== BP0824 (Azurin) in Bordetella pertussis [P0A320] ==

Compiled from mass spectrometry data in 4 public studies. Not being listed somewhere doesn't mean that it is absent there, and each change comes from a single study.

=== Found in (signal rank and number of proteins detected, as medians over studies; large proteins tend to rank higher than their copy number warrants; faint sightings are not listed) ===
  cultured cells: #200 of 1500 (4 studies, 85 to 530)

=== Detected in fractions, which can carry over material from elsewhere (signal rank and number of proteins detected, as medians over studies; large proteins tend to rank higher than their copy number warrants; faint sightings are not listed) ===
  cultured cells, culture medium: #43 of 710 (1 study)

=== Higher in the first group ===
  JN1 rplN 5'-UTR mutant vs wild type, in TCA-precipitated culture supernatant of Bordetella pertussis Tohama I grown in Stainer-Scholte medium: 1.5× (n=3)

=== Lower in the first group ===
  hfq deletion vs wild type, both in iron-depleted medium, in Bordetella pertussis Tohama I cultured in Steiner-Scholte medium: 2.2× (n=4)
  iron-depleted vs iron-replete medium, hfq mutant, in Bordetella pertussis Tohama I cultured in Steiner-Scholte medium: 4.1× (n=4)